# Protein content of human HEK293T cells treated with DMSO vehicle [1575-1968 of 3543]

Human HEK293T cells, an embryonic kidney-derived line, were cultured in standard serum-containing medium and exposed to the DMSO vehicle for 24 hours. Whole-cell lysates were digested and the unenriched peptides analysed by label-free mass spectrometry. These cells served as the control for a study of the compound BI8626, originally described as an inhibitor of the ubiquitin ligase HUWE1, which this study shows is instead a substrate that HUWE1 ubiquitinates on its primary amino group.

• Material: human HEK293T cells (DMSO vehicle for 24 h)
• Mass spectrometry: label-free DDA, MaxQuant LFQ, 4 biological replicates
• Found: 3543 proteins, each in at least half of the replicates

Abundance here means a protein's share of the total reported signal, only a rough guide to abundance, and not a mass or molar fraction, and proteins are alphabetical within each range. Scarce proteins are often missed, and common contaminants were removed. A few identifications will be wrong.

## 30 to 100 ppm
AARS2; AARSD1; AASS; ABCD3; ACADVL; ACO1; ACOT13; ADNP; AGL; AKAP1; AKAP8; AKAP8L; ALDH3A2; ALDH5A1; ALDH6A1; AP1G1; AP3S1; ARFGAP2; ARHGAP1; ARHGEF1; ARIH1; ASF1A; ASH2L; ATAD1; ATG3; ATP2B1; ATP6V0A1; ATP6V1E1; ATP6V1F; ATP6V1G1.
ATP6V1H; ATXN10; B2M; BICD2; BOP1; BRD4; BRK1; BUB1B; BZW2; C8orf33; C9orf78; CAPN2; CARHSP1; CC2D1A; CCDC22; CCDC43; CCDC86; CCNB1; CD2AP; CDC123; CDK5; CEBPZ; CELF1; CENPV; CETN2/CETN1; CFAP298; CFDP1; CHMP2A; CHMP4A; CIZ1.
CLIP1; CLPTM1; CNDP2; CNOT1; CNOT10; CNP; COA7; COPS7A; COTL1; COX7A2; CPSF2; CPSF3; CPT2; CRABP2; CRK; CSK; CTH; CTNNA1; CTR9; CTSB; CUL2; CYB5A; CYB5R1; CYFIP1; DCAF7; DCTN4; DCTPP1; DDRGK1; DDX23; DDX24.
DDX47; DDX54; DDX56; DHCR7; DHFR/DHFR2; DHRS4; DHX16; DLGAP5; DNAJA3; DNAJB11; DNM1L; DYNC1LI2; DYNLL2; EEF1E1; EGLN1; EHD4; EIF2AK2; EIF2B3; EIF2B4; EIF3K; EIF3M; EIF4A2; EMG1; EPB41; EPHX1; ERO1A; ESF1; EXOSC1; EXOSC2; EXOSC9.
FAF1; FAH; FAHD2A/FAHD2B; FAIM; FANCI; FARSA; FERMT2; FIP1L1; FLOT1; FTO; GAR1; GINS3; GINS4; GNAS; GNL1; GNL2; GNS; GOLGA3; GORASP2; GPD1L; GPHN; GPX1; GSK3A; GSR; GTF3C5; H1-3; HEATR3; HEBP2; HEXIM1; HGS.
HLTF; HMGCS1; HNRNPLL; HSPB1; HYPK; IDH3G; IDI1; IFT27; IGBP1; INCENP; INIP; IRF2BP1; ITGB1; IVD; JUP; KHDRBS3; KIAA1143; KIF23; KIF2A; KNOP1; KRR1; KYAT3; LAMP2; LAMTOR1; LARP4B; LIG1; LIG3; LMAN1; LRATD2; LSM14A.
LSM14B; LZIC; MACROH2A2; MAGED1; MAN2B1; MAP1LC3B/MAP1LC3B2/MAP1LC3A; MAP4K4; MBD1; MBNL1; ME2; MED29; MIX23; MLEC; MMAB; MMGT1; MMTAG2; MMUT; MOB1A; MOV10; MPHOSPH10; MRE11; MRPL1; MRPL18; MRPL39; MRPL43; MRPL46; MRPL47; MRPS22; MRPS23; MRPS25.
MRPS34; MRPS9; MSI2; MTHFD1L; MYCBP; MYO1C; NCBP1; NCBP2; NDUFA10; NDUFAF2; NDUFB4; NDUFV1; NDUFV2; NEDD8; NIF3L1; NIPSNAP2; NIT1; NKAP; NMT1; NOC2L; NOP14; NOP53; NSA2; NSDHL; NTMT1; NUCB1; NUDCD3; NUF2; NUP107; NUP133.
NUP205; NUP35; NUP54; NUP62; NUP88; NUP98; NVL; OGDH; OGFR; OSGEP; P4HA1; PACSIN2; PAFAH1B2; PALS2; PAM16; PAPOLA; PAWR; PBDC1; PCLAF; PEF1; PELP1; PFN2; PICALM; PLAA; PLCG1; PLK1; PLPBP; PLS1; PM20D2; PNO1.
PNPO; POLD1; POLD2; POLDIP2; POLE3; POLR2C; POM121C; POP1; PPIG; PPIP5K2; PPM1B; PPP1R14B; PPP1R2/PPP1R2B; PPP1R7; PPP2R1B; PQBP1; PRCC; PSME3IP1; PSMG1; PTPN1; PTRH2; PTRHD1; PWP1; QKI; QRICH1; RAB35; RAB3GAP2; RACGAP1; RAD21; RAD23A.
RALA; RBBP6; RBM10; RELA; REXO2; RFC2; RHEB; RIDA; RNASEH2A; RNASET2; ROCK1; RPRD2; RRP8; RRS1; RSU1; RTCA; RTF1; RTN3; S100A10; SACM1L; SAMM50; SCML2; SCYL1; SDCBP; SDF4; SEC16A; SEC63; SELENBP1; SEPHS1; SERF2.
SERPINB6; SF3B6; SHMT1; SKIC8; SLC25A1; SLC25A24; SLTM; SMCHD1; SMN1; SMS; SNX1; SNX9; SPAG5; SPC24; SPCS3; SPR; SPTLC1; STAM; STAU2; SUCLA2; SURF6; SYMPK; SZRD1; TACO1; TBL1XR1/TBL1X; TBL2; TERF2IP; THOC6; THOC7; TIMM10.
TLE1; TMEM109; TOMM22; TOMM40; TOR1AIP2; TRIM33; TRMT1; TTC9C; TTF2; TTN; TWF1; UBA5; UBE2D3/UBE2D2; UBE2S; UBE2T; UBFD1; UBL4A; UFM1; UGGT1; UROD; USP19; VASP; VPS4B; VRK1; WDR18; WDR74; YAP1; ZMPSTE24; ZNF24; ZNF598.
ZNF703; ZPR1; ZRANB2; ZW10.